## Homo sapiens TBC1 domain family member 5 (TBC1D5) [Q92609] (entries 1 to 246 of 739)

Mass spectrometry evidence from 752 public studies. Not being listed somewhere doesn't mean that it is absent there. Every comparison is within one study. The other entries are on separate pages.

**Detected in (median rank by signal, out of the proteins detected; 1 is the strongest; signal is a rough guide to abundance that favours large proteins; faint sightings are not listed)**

• blastocyst	#690 of 5800 (1 study)
• right atrial appendage	#630 of 3900 (1 study)
• tumor pericytes	#760 of 5600 (1 study)
• HEL cells	#830 of 5500 (1 study)
• articular chondrocytes	#1000 of 7200 (1 study)
• giant cell tumor of bone cells	#1000 of 7000 (1 study)
• NALM-6 cells	#1200 of 8100 (1 study)
• JJN-3 cells	#1300 of 8400 (1 study)
• MAST109 cells	#1400 of 8700 (1 study)
• fibroblasts (Homo sapiens with Murine respirovirus)	#1300 of 7300 (1 study)
• CD8+ T cells	#810 of 2600 (1 study)
• OCI-AML3 cells	#1100 of 4300 (3 studies, 790 to 1800)
• U1 cells (Homo sapiens with Human immunodeficiency virus 1)	#1300 of 6400 (1 study)
• KCNR cells	#1600 of 8700 (1 study)
• EBC-1 cells	#1400 of 7100 (1 study)
• hESC-derived organoids	#1400 of 7200 (1 study)
• bone marrow mesenchymal stem cells	#1400 of 7100 (1 study)
• SaOS-2 cells	#1400 of 7000 (1 study)
• Mast97 cells	#1600 of 8700 (1 study)
• A549 cells (Homo sapiens with Simian adenovirus Y25 with Severe acute respiratory syndrome coronavirus 2)	#1400 of 6400 (1 study)
• CD34+ hematopoietic stem/progenitor cells	#1400 of 7000 (1 study)
• OCI-AML2 cells	#1300 of 5200 (2 studies, 820 to 1700)
• HFFF-TERT fibroblasts (Homo sapiens with human cytomegalovirus)	#1300 of 5800 (1 study)
• UM-UC-3 cells	#1300 of 5200 (1 study)
• osteoblasts	#1500 of 7100 (1 study)
• RS4;11 cells	#1400 of 5800 (1 study)
• foreskin fibroblasts	#1600 of 7200 (1 study)
• HFFF2 cells	#1500 of 6700 (1 study)
• LNCaP AI cells	#1500 of 6700 (1 study)
• SIG-M5 cells	#1400 of 5800 (1 study)
• pleura	#1400 of 5500 (1 study)
• LM2 cells	#1600 of 7400 (1 study)
• cultured breast cell line	#1600 of 6900 (1 study)
• GSC456 glioblastoma stem cells	#1600 of 7000 (1 study)
• OCI-AML5 cells	#1500 of 5900 (1 study)
• peripheral blood mononuclear cells	#1500 of 6100 (4 studies, 1000 to 2200)
• SK-MEL-28 cells	#2000 of 11000 (1 study)
• EA.hy926 cells	#1700 of 7900 (2 studies)
• A375R cells	#1500 of 5600 (1 study)
• head and neck squamous cell carcinoma tumor	#1900 of 9200 (1 study)
• KBM-7 cells	#1700 of 7500 (1 study)
• U937 cells	#1500 of 5400 (6 studies, 850 to 2200)
• DKFZ-BT40 cells	#1500 of 5600 (1 study)
• kidney tubular epithelial cells	#1900 of 9200 (1 study)
• Patu-T cells	#1100 of 2800 (1 study)
• Mono-Mac-6 cells	#1600 of 6000 (1 study)
• renal proximal tubular epithelial cells	#1800 of 7500 (1 study)
• mature monocyte-derived dendritic cells (Homo sapiens with human herpesvirus 2)	#1300 of 3800 (1 study)
• SKM-1 cells	#1600 of 6000 (1 study)
• GP2d cells	#1600 of 6200 (1 study)
• urothelial cells	#1800 of 7500 (1 study)
• iPSC-derived microglia	#1700 of 6700 (2 studies, 1100 to 2400)
• white matter	#1800 of 6900 (1 study)
• ME-1 cells	#1600 of 5800 (1 study)
• renal proximal tubular epithelial cells (Homo sapiens with BK polyomavirus)	#1900 of 7500 (1 study)
• soleus muscle	#1600 of 5800 (1 study)
• D283 Med cells	#2100 of 9600 (1 study)
• LS180 cells	#2300 of 11000 (1 study)
• ML-2 cells	#1700 of 5800 (1 study)
• Huh7 cells (Homo sapiens with MERS coronavirus)	#1800 of 6900 (1 study)
• MV4-11 cells	#1800 of 6300 (6 studies, 760 to 2300)
• urothelial cells (Homo sapiens with BK polyomavirus)	#1900 of 7500 (1 study)
• SNU-387 cells	#1800 of 6300 (2 studies, 1600 to 1900)
• osteosarcoma cells	#1900 of 7100 (1 study)
• MM6 cells	#1700 of 5900 (1 study)
• NB1 cells	#2100 of 8300 (2 studies, 1500 to 2700)
• tumor	#1800 of 6200 (1 study)
• A549-hACE2 cells	#1900 of 6700 (1 study)
• A549-hACE2 cells (Homo sapiens with Severe acute respiratory syndrome coronavirus 2)	#1900 of 6700 (1 study)
• HFFF-TERT fibroblasts (Homo sapiens with Human betaherpesvirus 5)	#2000 of 7000 (2 studies, 1600 to 2400)
• HFFF-TERT fibroblasts	#2000 of 6900 (2 studies, 1900 to 2100)
• T24 cells	#2100 of 7700 (2 studies, 1400 to 2800)
• kidney tubules	#1700 of 5000 (1 study)
• TEX cells	#2000 of 6800 (1 study)
• PC-3 cells	#1900 of 6600 (8 studies, middle half 1700 to 2100)
• colon mucosa	#1700 of 4900 (1 study)
• LS1034 cells	#2100 of 7900 (1 study)
• leukemic stem/progenitor cells	#2100 of 7800 (1 study)
• Hep3B2.1-7 cells	#2000 of 6600 (1 study)
• urinary bladder	#960 of 1600 (1 study)
• WM239A cells	#2100 of 7200 (1 study)
• RC-K8 cells	#2200 of 7800 (1 study)
• mobilized peripheral blood CD34+ cells	#2200 of 8300 (1 study)
• SK-N-BE(2) cells	#2000 of 6600 (2 studies, 1100 to 2900)
• IMR-32 cells	#1400 of 3200 (1 study)
• Jurkat cells	#2000 of 6500 (13 studies, middle half 1800 to 2600)
• monocyte-derived mature dendritic cells (Homo sapiens with Human alphaherpesvirus 1)	#1500 of 3900 (1 study)
• HFFF-TERT fibroblasts (Homo sapiens with Vaccinia virus)	#2100 of 6900 (2 studies, 1900 to 2200)
• 1BR3-hTERT cells	#2100 of 7400 (1 study)
• skin-derived mast cells	#1600 of 4100 (1 study)
• spleen	#1400 of 3200 (1 study)
• embryoid bodies	#2100 of 7200 (1 study)
• mature monocyte-derived dendritic cells (Homo sapiens with human herpesvirus 1)	#1500 of 3800 (1 study)
• SNU-C5 cells (Homo sapiens with Escherichia coli)	#2400 of 9100 (1 study)
• Huh7 cells (Homo sapiens with SARS coronavirus)	#2000 of 6500 (1 study)
• MOLT-4 cells	#1900 of 5600 (2 studies, 1800 to 2000)
• OCI-Ly1 cells	#2300 of 7900 (1 study)
• NCI-H1568 cells	#2200 of 7200 (1 study)
• MNT-1 cells	#1900 of 5800 (2 studies, 1400 to 2500)
• NCI-H929 cells	#2400 of 8500 (1 study)
• cervical squamous cell carcinoma cells	#2000 of 6300 (1 study)
• KG-1a cells	#2000 of 6000 (1 study)
• monocyte-derived mature dendritic cells (Homo sapiens with Human alphaherpesvirus 2)	#1600 of 3900 (1 study)
• HCCLM3 cells	#2000 of 5800 (1 study)
• kidney tubulointerstitium	#2100 of 6800 (1 study)
• T-ALL cells	#2300 of 7500 (1 study)
• glioblastoma cells	#2500 of 8700 (2 studies, 2000 to 2900)
• synovial fibroblasts	#2000 of 6000 (1 study)
• MDA-MB-231-LM2 cells	#2000 of 5600 (1 study)
• blood neutrophils	#1700 of 4000 (7 studies, 1500 to 2100)
• BLM cells	#2300 of 7700 (1 study)
• KG-1 cells	#2100 of 6000 (1 study)
• MEL202 R625G-DEG cells	#2400 of 7900 (1 study)
• monocytes	#1600 of 3400 (2 studies, 1100 to 2000)
• ARPE-19 cells	#2400 of 8300 (1 study)
• SNU-C5 cells	#2400 of 8000 (1 study)
• mesangial cells	#2200 of 6800 (1 study)
• differentiated neural progenitor cells	#2100 of 5900 (1 study)
• SNU-423 cells	#2200 of 6600 (1 study)
• AML cells	#2100 of 5800 (4 studies, 1800 to 2200)
• LX-2 cells	#2300 of 7300 (2 studies, 2200 to 2400)
• mesenchymal stem cells	#2300 of 6900 (2 studies, 1900 to 2700)
• HL-60 cells	#2000 of 5500 (4 studies, 1400 to 2400)
• iPSC-derived retinal pigment epithelium	#2400 of 7600 (1 study)
• MOLM-13 cells	#2100 of 5800 (3 studies, 1700 to 2400)
• peripheral blood leukocytes	#1700 of 4100 (1 study)
• lentoid bodies	#2600 of 8700 (1 study)
• A-498 cells	#2400 of 7400 (1 study)
• SKOV3-IP1 cells	#2200 of 6300 (1 study)
• SD-1 cells	#2100 of 5700 (1 study)
• SET-2 cells	#2100 of 5900 (1 study)
• decidua	#1200 of 1900 (1 study)
• 1321N1 cells	#2900 of 11000 (1 study)
• SH-SY5Y cells	#2400 of 7500 (12 studies, middle half 2200 to 2900)
• GAMG cells	#2300 of 7000 (2 studies, 2200 to 2500)
• blood platelets	#1700 of 3700 (2 studies, 1500 to 1900)
• NB4 cells	#2000 of 4900 (2 studies, 1900 to 2000)
• low-density neutrophils	#1600 of 3200 (1 study)
• BeWo b30 cells	#1800 of 4000 (1 study)
• MFM223 and MDA-MB-231 cells	#2400 of 6900 (1 study)
• melanoma	#2400 of 7300 (3 studies, 2000 to 2900)
• pancreatic cancer cell lines	#1700 of 3500 (1 study)
• prostate tumor orthograft (Homo sapiens with Mus musculus)	#1600 of 3000 (1 study)
• A549-ACE2 cells (Homo sapiens with Severe acute respiratory syndrome coronavirus 2)	#2200 of 6000 (2 studies, 1800 to 2600)
• THP-1 cells	#2200 of 5900 (13 studies, middle half 1900 to 2600)
• AsPC-1 cells	#2100 of 5300 (2 studies, 1900 to 2300)
• Burkitt lymphoma tumor	#2000 of 4900 (1 study)
• Tig120 fibroblasts	#1700 of 3500 (1 study)
• SW1463 cells	#2700 of 8600 (1 study)
• monocyte-derived dendritic cells	#1300 of 2100 (1 study)
• ALL-SIL cells	#1700 of 3300 (1 study)
• lung	#2900 of 9800 (2 studies, 2600 to 3200)
• A549-ACE2 cells	#2300 of 6000 (2 studies, 1900 to 2600)
• coronary artery smooth muscle cells	#1900 of 4000 (1 study)
• BT40 cells	#2000 of 4600 (1 study)
• PSN1 cells	#2800 of 8900 (1 study)
• THP-1 macrophages (Homo sapiens with Vaccinia virus)	#2500 of 7200 (1 study)
• MRC-5 cells (Homo sapiens with Simian adenovirus Y25 with Severe acute respiratory syndrome coronavirus 2)	#2300 of 5900 (1 study)
• chronic lymphocytic leukemia cells	#1800 of 3800 (3 studies, 1700 to 1800)
• dermal microvascular endothelial cells	#2400 of 6700 (2 studies, 2000 to 2800)
• lung microvascular endothelial cells	#2000 of 4600 (1 study)
• testis	#2200 of 5700 (1 study)
• RMG-1 cells	#1500 of 2500 (1 study)
• A549 cells (Homo sapiens with Influenza A virus)	#2500 of 7100 (4 studies, 2000 to 3400)
• bronchial epithelial cells	#2200 of 5500 (1 study)
• SK-BR-3 cells	#2200 of 5700 (2 studies, 1800 to 2600)
• adrenal medulla	#1500 of 2400 (1 study)
• neutrophils	#1700 of 3100 (4 studies, 1400 to 2000)
• bronchial epithelial cells (Homo sapiens with Severe acute respiratory syndrome-related coronavirus)	#2200 of 5400 (1 study)
• pericytes	#2400 of 6500 (1 study)
• VCaP cells	#2400 of 6300 (2 studies, 1700 to 3000)
• synovial membrane	#2500 of 7000 (1 study)
• A2780 cells	#2600 of 7300 (3 studies, 1900 to 2900)
• fibroblasts	#2500 of 7000 (4 studies, 1300 to 4600)
• iPSC-derived astrocytes (Homo sapiens with JC polyomavirus)	#2600 of 7600 (1 study)
• pancreatic cancer cells	#2400 of 6300 (3 studies, 2000 to 4000)
• SQ20B cells	#1700 of 3200 (1 study)
• DKFZ-BT66 cells	#2300 of 5700 (1 study)
• hTERT RPE-1 cells	#2600 of 7100 (3 studies, 2000 to 2800)
• bone marrow plasma cells	#2300 of 5900 (1 study)
• fibroblasts (Homo sapiens with human cytomegalovirus)	#2500 of 6600 (1 study)
• cancer cell lines	#2500 of 6900 (2 studies, 1900 to 3200)
• Merkel cell carcinoma xenograft tumor (Homo sapiens with Mus musculus)	#3200 of 11000 (1 study)
• skin fibroblasts	#2000 of 4300 (8 studies, middle half 1600 to 2200)
• Ramos cells	#2300 of 5500 (4 studies, 1800 to 2400)
• AML blasts	#2300 of 5800 (2 studies, 2000 to 2600)
• cancer-associated fibroblasts	#2500 of 6700 (2 studies, 1900 to 3100)
• PL-21 cells	#2300 of 5700 (1 study)
• RCC4 cells	#2500 of 6300 (1 study)
• EOL-1 cells	#2400 of 5900 (1 study)
• NCI-H1975 cells	#2700 of 7900 (1 study)
• T2 cells	#2100 of 4700 (1 study)
• U-87 MG cells	#2700 of 7900 (2 studies, 2400 to 3100)
• A549 cells (Homo sapiens with Influenza B virus)	#2300 of 5300 (1 study)
• placenta barrier model	#2600 of 7000 (1 study)
• dermal lymphatic endothelial cells	#2100 of 4600 (1 study)
• bronchial epithelial cells (Homo sapiens with Severe acute respiratory syndrome coronavirus 2)	#2300 of 5400 (1 study)
• colorectal adenoma	#2500 of 6300 (2 studies, 2200 to 2800)
• SUM159PT cells	#2400 of 5600 (5 studies, 1600 to 3700)
• THP-1 macrophages	#2300 of 5200 (6 studies, 1900 to 3000)
• MRC-5 cells	#2200 of 4700 (2 studies)
• mammary epithelial and breast cancer cell lines	#2100 of 4300 (1 study)
• T47D cells	#2400 of 5700 (4 studies, 1300 to 3300)
• umbilical vein endothelial cells	#2400 of 5500 (4 studies, 1300 to 3500)
• RPTEC/TERT1 cells	#2000 of 4000 (1 study)
• HBEC3-KT cells	#2200 of 4600 (1 study)
• iPSC-derived macrophages	#2300 of 5300 (3 studies, 2200 to 2400)
• Panc 10.05 cells	#2400 of 5500 (1 study)
• K562 cells	#2600 of 6500 (18 studies, middle half 1900 to 3300)
• iPSC-derived neural cells	#2900 of 8300 (1 study)
• PLB-985 cells	#2500 of 5900 (1 study)
• HEL92.1.7 cells	#2400 of 5800 (1 study)
• A673 cells	#2500 of 5900 (2 studies, 2100 to 2800)
• CD34+ bone marrow cells	#2100 of 4100 (1 study)
• RPE1 cells	#2300 of 5100 (2 studies, 2000 to 2600)
• pancreatic tumor	#3000 of 8200 (2 studies, 2700 to 3200)
• MCF7 and T47D cells	#2800 of 7400 (1 study)
• gingival fibroblasts (Homo sapiens with Human alphaherpesvirus 1)	#2300 of 5200 (1 study)
• mitral valve	#1800 of 3000 (1 study)
• platelets	#1900 of 3500 (3 studies, 1500 to 2300)
• JeKo-1 cells	#2400 of 5500 (1 study)
• visceral adipose tissue	#1600 of 2300 (1 study)
• pericytes (Homo sapiens with Human immunodeficiency virus 1 with Severe acute respiratory syndrome coronavirus 2)	#2700 of 6500 (1 study)
• intermediate monocytes	#2100 of 4100 (1 study)
• pericytes (Homo sapiens with Severe acute respiratory syndrome coronavirus 2)	#2700 of 6500 (1 study)
• HFFF2 cells (Homo sapiens with Human betaherpesvirus 5)	#2800 of 6800 (1 study)
• LNCaP cells	#2600 of 6100 (6 studies, 1100 to 3300)
• MKL-1 cells (Homo sapiens with Merkel cell polyomavirus)	#2100 of 3900 (1 study)
• subcutaneous adipose tissue	#2100 of 3900 (2 studies, 1300 to 2900)
• SK-OV-3 cells	#2300 of 4800 (3 studies, 1800 to 2400)
• MM.1S cells	#2800 of 6800 (5 studies, 1400 to 3700)
• KGN cells	#2200 of 4100 (3 studies, 2200 to 3500)
• HUVEC	#2900 of 7500 (4 studies, 2600 to 4000)
• Kasumi-1 cells	#2300 of 4500 (3 studies, 910 to 2700)
• skin	#2500 of 5200 (3 studies, 740 to 2700)
• CD3+ T cells	#1900 of 3100 (1 study)
• peripheral blood leukemia cells	#2600 of 5600 (3 studies, 2500 to 2700)
• cerebral organoids	#3000 of 7700 (2 studies, 2300 to 3600)
• iPSC-derived neuronal cells	#3000 of 7600 (1 study)
• BT-20 cells	#3100 of 8100 (1 study)
• adrenal gland	#2800 of 6900 (2 studies, 2700 to 3000)
• microglia	#2900 of 7200 (1 study)
• regulatory T cells	#1900 of 3100 (1 study)
• fibroblasts (Homo sapiens with Human betaherpesvirus 5)	#2800 of 6900 (1 study)
• memory T cells	#2600 of 5500 (1 study)
• A549 cells	#2800 of 6500 (23 studies, middle half 2200 to 3100)